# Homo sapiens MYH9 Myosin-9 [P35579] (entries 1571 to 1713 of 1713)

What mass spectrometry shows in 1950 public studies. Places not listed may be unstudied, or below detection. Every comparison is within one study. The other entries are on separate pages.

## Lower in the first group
- 10 µM TCBPS vs DMSO (8 days), in in vitro differentiated human SGBS adipocytes: 1.6-fold (n=4)
- differentiated vs undifferentiated, wild type, in human SH-SY5Y neuroblastoma cells: 1.7-fold (n=3)
- synovial sarcoma vs undifferentiated pleomorphic sarcoma, in formalin-fixed paraffin-embedded soft tissue sarcoma tumours from patients: 1.8-fold (n=8)
- chronic vs acute stimulation at day 6, in in vitro stimulated primary human T cells: 1.5-fold (n=3)
- chronic vs acute stimulation at day 8, in in vitro stimulated primary human T cells: 2.1-fold (n=3)
- squamous cell carcinoma vs basal cell carcinoma, in tumour interstitial fluid from human skin tumour biopsies: 1.7-fold (n=7)
- TA shRNA knockdown vs no knockdown, both with doxycycline for 9 days, in human WaGa Merkel cell carcinoma cells: 1.8-fold (n=3)
- TA shRNA knockdown vs wild type (10 days), in human WaGa Merkel cell carcinoma cells: 1.9-fold (n=3)
- GRASP55 knockout vs wild type, in secreted proteins in culture medium of human WI-26 fibroblasts: 1.7-fold (n=4)

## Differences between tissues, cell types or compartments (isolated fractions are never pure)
- embryonal carcinoma cells vs foreskin fibroblasts, in Homo sapiens: 3.9-fold lower (n=3)
- interfascicular matrix vs fascicles, old Achilles tendon, in Homo sapiens Achilles tendon: quantified only in AT IFM old (n=4)
- primary adipocytes vs stromal vascular fraction, in Homo sapiens: 4.5-fold lower (n=7)
- interfascicular matrix vs fascicles, middle-aged anterior tibialis tendon, in Homo sapiens anterior tibialis tendon: quantified only in ATT IFM middle-aged (n=4)
- anion exchange late peak vs protein extract, in guanidine-HCl extracts of thoracic aortic aneurysm tissue from patients: 3.7-fold lower (n=3)
- anion exchange early peak vs protein extract, in guanidine-HCl extracts of thoracic aortic aneurysm tissue from patients: 5.9-fold lower (n=3)
- anion exchange late peak vs early peak, in guanidine-HCl extracts of thoracic aortic aneurysm tissue from patients: 1.7-fold higher (n=3)
- EV-rich SEC fraction vs bulk protein SEC fraction, in Homo sapiens ascites: 25-fold higher (n=12)
- blood outgrowth endothelial cells vs umbilical vein endothelial cells, both untreated, in Homo sapiens: 1.9-fold higher (n=3)
- extracellular vesicles vs neat plasma, in Homo sapiens blood plasma: 2.9-fold higher (n=2, technical repeats)
- CAF secretome vs colorectal cancer cell secretome, in Homo sapiens culture medium: 1.5-fold higher (n=9)
- cancer-associated fibroblasts vs cancer cell lines, in Homo sapiens: 3.9-fold higher (n=3)
- P1 subpopulation vs unfractionated bulk sEVs, in Homo sapiens cardiac progenitor cells extracellular vesicles: 2.7-fold lower (n=4)
- P1 vs P2 subpopulation, in small extracellular vesicles from human cardiac progenitor cell cultures, SEC-separated: 2.2-fold lower (n=4)
- nucleus vs cytosol, resting cells, in Homo sapiens CD4+ T cells: 4.5-fold lower (n=3)
- membrane/organelle fraction vs cytosol, resting cells, in Homo sapiens CD4+ T cells: 4.1-fold lower (n=3)
- CD8+ T cells vs B cells, in Homo sapiens: 2.1-fold higher (n=4)
- artery vs adjacent parenchyma, non-demented control, in Homo sapiens: 4.1-fold higher (n=4)
- isolated cerebral vessels vs bulk cortical tissue, in cortical brain tissue of healthy adult humans: 2.7-fold higher (n=4)
- DCX-YFP high vs DCX-YFP negative cells, time point 1, in FACS-sorted cells from human cerebral organoids carrying a DCX-YFP reporter: 1.8-fold lower (n=3)
- DCX-YFP positive vs negative cells, time point 3, in FACS-sorted cells from human cerebral organoids carrying a DCX-YFP reporter: 1.9-fold lower (n=3)
- nucleus vs cytoplasm in mock-infected cells, in Homo sapiens cultured cells: 4.4-fold lower (n=4)
- non-vesicular fraction vs small EVs, in conditioned medium of human DiFi colorectal cancer cells grown in a 3D hollow-fiber bioreactor: 3.4-fold lower (n=4)
- embryonic stem cells vs foreskin fibroblasts, in Homo sapiens: 3.2-fold lower (n=3)
- FOXJ1-positive vs FOXJ1-negative epithelium, in laser-microdissected epithelial cells from human fallopian tube lesions and high-grade serous carcinoma: 2-fold lower (n=25)
- fibroblasts vs embryonic stem cells, in Homo sapiens: 2.1-fold higher (n=3)
- fibroblastic foci vs IPF alveoli, in laser-capture microdissected formalin-fixed lung tissue from humans: 1.6-fold higher (n=12)
- fibroblasts vs iPSCs, in Homo sapiens: 4.8-fold higher (n=3)
- foreskin fibroblasts vs H9 embryonic stem cells, in Homo sapiens: 2.8-fold higher (n=3)
- foreskin fibroblasts vs HS980 embryonic stem cells, in Homo sapiens: 2.8-fold higher (n=3)
- nuclear vs cytoplasmic fraction, mock-infected, in Homo sapiens foreskin fibroblasts: 8.1-fold higher (n=3)
- tumor cell regions vs cancer-associated fibroblast regions, in Homo sapiens: 1.6-fold lower (n=3)
- HBMEC/ciB vs hCMEC/D3 plasma membrane, in Homo sapiens plasma membrane: 1.9-fold lower (n=3)
- microsomes vs cell lysate, in human HEK293T cells expressing cleavable epitope-tagged REEP5: 1.5-fold lower (n=3)
- hepatic stellate cells vs hepatocytes, in Homo sapiens: 4.3-fold higher (n=3)
- HepG2 cells vs PH5CH hepatocytes, in Homo sapiens: 5.7-fold lower (n=3)
- HT-29 cells vs iPSCs, in Homo sapiens: 1.5-fold higher (n=3)
- HUVECs vs iPSCs, in Homo sapiens: 7.7-fold higher (n=3)
- hiPS cells vs HEK293 cells, both carrying inducible KRAB-dCas9, in Homo sapiens: 1.9-fold higher (n=3)
- neurites vs somata, wild-type ZNF804A, in Homo sapiens iPSC-derived cortical neurons: 1.7-fold higher (n=5)
- 100,000 g pellet vs 10,000 g pellet, in extracellular vesicles from conditioned medium of human Jurkat cells: 1.7-fold lower (n=3)
- KURAMOCHI vs OVSAHO cells, in Homo sapiens: 3.5-fold higher (n=6)
- KURAMOCHI vs NIHOVCAR3 cells, in Homo sapiens: 2.6-fold higher (n=6)
- KURAMOCHI vs CAOV3 cells, in Homo sapiens: 2.1-fold higher (n=6)
- low-density vs normal-density neutrophils, both from G-CSF-treated donors, in Homo sapiens: 1.8-fold lower (n=6)
- MDA-MB-231 exosomes vs MCF7 exosomes, in Homo sapiens extracellular vesicles: 3.6-fold higher (n=4)
- MoVes vs small EVs, in extracellular vesicles from human MDA-MB-231 breast cancer cells: 3-fold higher (n=3)
- MDA-MB-453 exosomes vs MCF7 exosomes, in Homo sapiens extracellular vesicles: 4.6-fold higher (n=4)
- hSYN1::dTomato+ neurons vs SOX2::EGFP+ progenitors at day 40, in Homo sapiens: 1.5-fold lower (n=3)
- islets vs exocrine tissue, non-pregnant, in Homo sapiens: 1.7-fold lower (n=6)
- stroma vs tumor epithelium, in Homo sapiens: 2.9-fold higher (n=15)
- PC3 vs 22RV1 cells, both vehicle controls in full medium, in Homo sapiens: 2.4-fold higher (n=2)
- large EVs vs small EVs, both from non-demented controls, in Homo sapiens prefrontal cortex: 4-fold lower (n=3, technical repeats)
- RKO cells vs iPSCs, in Homo sapiens: 1.5-fold higher (n=3)
- SCC-25 cells vs HSC-6 cells, in Homo sapiens: 2-fold higher (n=3)
- tumor cell compartment vs stroma compartment, primary tumor, in Homo sapiens: 2.9-fold lower (n=12)
- small extracellular vesicles vs cell lysate, in human SW480 colorectal cancer cells: 1.6-fold lower (n=3)
- small membrane-bound remnants vs cell lysate, in human SW480 colorectal cancer cells: 1.7-fold higher (n=3)
- large extracellular vesicles vs cell lysate, in human SW620 colorectal cancer cells: 2.1-fold higher (n=3)
- small membrane-bound remnants vs cell lysate, in human SW620 colorectal cancer cells: 2.1-fold higher (n=3)
- fibroblast-like synoviocytes vs mesenchymal stromal cells, in Homo sapiens: 3-fold lower (n=5)
- extruded nanovesicles vs whole cell lysate, in Homo sapiens trophectoderm stem cells: 2-fold higher (n=5)
- extracellular vesicles vs whole cell lysate, in Homo sapiens trophectoderm stem cells: 2.2-fold lower (n=6)
- whole adipose tissue vs stromal vascular fraction, in Homo sapiens: 1.6-fold lower (n=7)

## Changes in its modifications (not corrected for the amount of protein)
- K1274 acetylation (P35579): HDAC3 knockout with catalytically inactive HDAC3 vs wild type, in human HAP1 cells: 1.5-fold lower (n=3)
- K1330 acetylation (P35579): HDAC3 knockout with catalytically inactive HDAC3 vs wild type, in human HAP1 cells: 1.4-fold lower (n=3)
- K1454 acetylation (P35579): HDAC3 knockout with catalytically inactive HDAC3 vs wild type, in human HAP1 cells: 1.4-fold lower (n=3)
- K186 ubiquitylation (GlyGly on lysine) (P35579): atrial fibrillation vs sinus rhythm, in left atrial appendage tissue of patients undergoing cardiac valve surgery: 1.8-fold higher (n=3)
- K1867 acetylation (P35579): HDAC3 knockout with catalytically inactive HDAC3 vs wild type, in human HAP1 cells: 1.4-fold lower (n=3)
- K1918 acetylation (P35579): HDAC3 knockout with catalytically inactive HDAC3 vs wild type, in human HAP1 cells: 1.4-fold lower (n=3)
- K1918 GlyGly(K) remnant of ubiquitin and ISG15 conjugation (P35579): ISG15 knockdown vs control, in lipid droplets isolated from oleic acid-treated, Mycobacterium tuberculosis-infected human THP-1 macrophages: quantified only in Control (n=3)
- K403 GlyGly(K) remnant of ubiquitin and ISG15 conjugation (P35579): ISG15 knockdown vs control, in lipid droplets isolated from oleic acid-treated, Mycobacterium tuberculosis-infected human THP-1 macrophages: quantified only in Control (n=3)
- K74 acetylation (P35579): HDAC3 knockout with catalytically inactive HDAC3 vs wild type, in human HAP1 cells: 1.5-fold higher (n=3)
- K760 ubiquitylation (GlyGly on lysine) (P35579): atrial fibrillation vs sinus rhythm, in left atrial appendage tissue of patients undergoing cardiac valve surgery: 4.3-fold lower (n=3)
- K760 GlyGly(K) remnant of ubiquitin and ISG15 conjugation (P35579): ISG15 knockdown vs control, in lipid droplets isolated from oleic acid-treated, Mycobacterium tuberculosis-infected human THP-1 macrophages: 2.3-fold lower (n=3)
- K8 GlyGly(K) remnant of ubiquitin and ISG15 conjugation (P35579): ISG15 knockdown vs control, in lipid droplets isolated from oleic acid-treated, Mycobacterium tuberculosis-infected human THP-1 macrophages: quantified only in Control (n=3)
- K821 acetylation (P35579): HDAC3 knockout with catalytically inactive HDAC3 vs wild type, in human HAP1 cells: 1.3-fold higher (n=3)
- K940 acetylation (P35579): HDAC3 knockout with catalytically inactive HDAC3 vs wild type, in human HAP1 cells: 1.4-fold higher (n=3)
- S1017 phosphorylation (P35579): 2 µM rosiglitazone vs solvent control, in differentiated human SGBS adipocytes at day 12: 8.2-fold lower (n=4)
- S1017 phosphorylation (P35579): differentiated adipocytes (solvent) vs preadipocytes, in differentiated human SGBS adipocytes at day 12 vs human SGBS preadipocytes: quantified only in solvent (n=4)
- S1114 phosphorylation (P35579): 2 µM rosiglitazone vs solvent control, in differentiated human SGBS adipocytes at day 12: 3.2-fold lower (n=4)
- S1243 phosphorylation (P35579): vvDD-IL2 vaccinia virus infection vs mock, in human PANC-1 pancreatic carcinoma cells: 1.6-fold lower (n=4)
- S1290 phosphorylation (P35579): vvDD-IL2 vaccinia virus infection vs mock, in human PANC-1 pancreatic carcinoma cells: 3-fold higher (n=4)
- S1297 phosphorylation (P35579): vvDD-IL2 vaccinia virus infection vs mock, in human PANC-1 pancreatic carcinoma cells: 1.6-fold higher (n=4)
- S1304 phosphorylation (P35579): CRP-XL (10 µg/ml, 5 min) vs resting, in washed blood platelets from healthy adult volunteers: 2-fold higher (n=5)
- S1713 phosphorylation (P35579): vvDD-IL2 vaccinia virus infection vs mock, in human PANC-1 pancreatic carcinoma cells: 3.2-fold higher (n=4)
- S1714 phosphorylation (P35579): cardiac progenitor cell EVs (30 min) vs PBS, in human HMEC-1 microvascular endothelial cells: 1.7-fold lower (n=3)
- S1714 phosphorylation (P35579): calcium ionophore-derived EVs (30 min) vs PBS, in human HMEC-1 microvascular endothelial cells: 2.3-fold higher (n=3)
- S1714 phosphorylation (P35579): differentiated adipocytes (solvent) vs preadipocytes, in differentiated human SGBS adipocytes at day 12 vs human SGBS preadipocytes: 1.6-fold higher (n=4)
- S1808 phosphorylation (P35579): USP7 inhibitor (2 h) vs untreated, in human retinal pigment epithelial cells: 1.6-fold higher (n=3)
- S1808 phosphorylation (P35579): okadaic acid vs untreated, in human retinal pigment epithelial cells: 3-fold higher (n=3)
- S1915 phosphorylation (P35579): DYRK1B-SFB overexpression (doxycycline, 36 h) vs DYRK1B control line, in human RPE1 epithelial cells: 1.6-fold higher (n=2)
- S1916 phosphorylation (P35579): CRP-XL (10 µg/ml, 5 min) vs resting, in washed blood platelets from healthy adult volunteers: 8.1-fold higher (n=5)
- S1916 phosphorylation (P35579): 18 nM carfilzomib (24 h) vs DMSO, in human MM.1S multiple myeloma cells: 8-fold higher (n=3)
- S1916 phosphorylation (P35579): USP7 inhibitor (2 h) vs untreated, in human retinal pigment epithelial cells: 2-fold higher (n=3)
- S1916 phosphorylation (P35579): USP7 inhibitor (4 h) vs untreated, in human retinal pigment epithelial cells: 2.7-fold higher (n=2)
- S1916 phosphorylation (P35579): okadaic acid vs untreated, in human retinal pigment epithelial cells: 7.4-fold higher (n=3)
- S1943 phosphorylation (P35579): hypoxia and glucose deprivation vs normoxia and glucose-replete, in human 5637 bladder cancer cells: 1.5-fold higher (n=3)
- S1943 phosphorylation (P35579): CRP-XL (10 µg/ml, 5 min) vs resting, in washed blood platelets from healthy adult volunteers: 1.5-fold lower (n=5)
- S1943 phosphorylation (P35579): mavacamten vs DMSO control, in human cardiac organoids derived from pluripotent stem cells in culture: 3.9-fold lower (n=4)
- S1943 phosphorylation (P35579): nifedipine vs DMSO control, in human cardiac organoids derived from pluripotent stem cells in culture: 5.7-fold lower (n=4)
- S1943 phosphorylation (P35579): cardiac progenitor cell EVs (30 min) vs PBS, in human HMEC-1 microvascular endothelial cells: 1.8-fold lower (n=3)
- S1943 phosphorylation (P35579): calcium ionophore-derived EVs (30 min) vs PBS, in human HMEC-1 microvascular endothelial cells: 1.7-fold higher (n=3)
- S1943 phosphorylation (P35579): activation for 6 h vs unstimulated, in human Jurkat T cells: 2.7-fold lower (n=3)
- S1943 phosphorylation (P35579): USP7 inhibitor (4 h) vs untreated, in human retinal pigment epithelial cells: 1.3-fold lower (n=2)
- S1943 phosphorylation (P35579): okadaic acid vs untreated, in human retinal pigment epithelial cells: 1.6-fold lower (n=3)
- S1943 phosphorylation (P35579): 2 µM rosiglitazone vs solvent control, in differentiated human SGBS adipocytes at day 12: 3.6-fold lower (n=4)
- S1943 phosphorylation (P35579): LB-100 (4 µM, 12 h) vs untreated, in human SW-480 colorectal adenocarcinoma cells: 1.7-fold lower (n=4)
- S728 phosphorylation (P35579): 10% serum (10 min) vs untreated, in human ML-1 cells: 5.5-fold higher (n=4)
- S751 phosphorylation (P35579): DYRK1B-SFB overexpression (doxycycline, 36 h) vs DYRK1B control line, in human RPE1 epithelial cells: 1.3-fold lower (n=2)
- S841 phosphorylation (P35579): 10% serum (10 min) vs untreated, in human ML-1 cells: 2-fold lower (n=4)
- S841 phosphorylation (P35579): 2 µM rosiglitazone vs solvent control, in differentiated human SGBS adipocytes at day 12: 2.5-fold lower (n=4)
- T1146 phosphorylation (P35579): DYRK1B-SFB overexpression (doxycycline, 36 h) vs DYRK1B control line, in human RPE1 epithelial cells: 1.3-fold higher (n=2)
- T1151 phosphorylation (P35579): CRP-XL (10 µg/ml, 5 min) vs resting, in washed blood platelets from healthy adult volunteers: 2-fold higher (n=5)
- T1151 phosphorylation (P35579): okadaic acid vs untreated, in human retinal pigment epithelial cells: 7.5-fold higher (n=3)
- T1151 phosphorylation (P35579): kinase-dead DYRK1A(K188R)-SFB vs wild-type DYRK1A-SFB overexpression, in human RPE-1 retinal pigment epithelial cells: 2.5-fold higher (n=4)
- T1151 phosphorylation (P35579): 8 days vs 0 min of differentiation, in human pluripotent stem cells differentiating into cerebral organoids: 1.6-fold lower (n=4)
- T360 phosphorylation (P35579): 8 days vs 0 min of differentiation, in human pluripotent stem cells differentiating into cerebral organoids: 1.7-fold lower (n=4)
- T725 phosphorylation (P35579): 10% serum (10 min) vs untreated, in human cardiac myocytes (HCM) in culture: 2.2-fold higher (n=4)
- T725 phosphorylation (P35579): DYRK1B-SFB overexpression (doxycycline, 36 h) vs DYRK1B control line, in human RPE1 epithelial cells: 2-fold higher (n=2)
- Y11 phosphotyrosine (P35579): CRP-XL (10 µg/ml, 5 min) vs resting, in washed blood platelets from healthy adult volunteers: 3.4-fold higher (n=5)
- Y11 tyrosine phosphorylation (P35579): CSK inhibitor (15 min) vs DMSO, in human DOHH2 B-cell lymphoma cells: 1.8-fold lower (n=3)
- Y11 tyrosine phosphorylation (P35579): CSK inhibitor (120 min) vs DMSO, in human DOHH2 B-cell lymphoma cells: 2.8-fold lower (n=3)
- Y11 tyrosine phosphorylation (P35579): 3-IB-PP1 (120 min) vs DMSO, in human TMD8 B-cell lymphoma cells expressing analog-sensitive CSK-T266G: 1.6-fold lower (n=2)
- Y1408 phosphorylation (P35579): osimertinib-resistant AZR3 vs sensitive parental, both DMSO-treated, in human H1975 lung adenocarcinoma cells: 2.9-fold higher (n=3)
- Y1408 phosphorylation (P35579): osimertinib-resistant AZR4 vs sensitive parental, both DMSO-treated, in human H1975 lung adenocarcinoma cells: 1.9-fold higher (n=3)
- Y1408 phosphorylation (P35579): osimertinib-resistant AZR3 vs sensitive parental, both treated with 50 nM osimertinib for 1 h, in human H1975 lung adenocarcinoma cells: 2.2-fold higher (n=3)
- Y151 phosphotyrosine (P35579): CRP-XL (10 µg/ml, 5 min) vs resting, in washed blood platelets from healthy adult volunteers: 1.6-fold lower (n=5)
- Y1805 phosphotyrosine (P35579): CRP-XL (10 µg/ml, 5 min) vs resting, in washed blood platelets from healthy adult volunteers: 1.4-fold lower (n=5)
- Y190 phosphotyrosine (P35579): CRP-XL (10 µg/ml, 5 min) vs resting, in washed blood platelets from healthy adult volunteers: 1.3-fold lower (n=5)
- Y754 phosphotyrosine (P35579): CRP-XL (10 µg/ml, 5 min) vs resting, in washed blood platelets from healthy adult volunteers: 1.5-fold lower (n=5)
- Y754 phosphorylation (P35579): pancreatic tumor vs non-tumor tissue, in human pancreatic tissue: 2.5-fold higher (n=15)
- Y754 tyrosine phosphorylation (P35579): 3-IB-PP1 (120 min) vs DMSO, in human TMD8 B-cell lymphoma cells expressing analog-sensitive CSK-T266G: 1.7-fold higher (n=2)
- Y9 phosphotyrosine (P35579): CRP-XL (10 µg/ml, 5 min) vs resting, in washed blood platelets from healthy adult volunteers: 1.5-fold higher (n=5)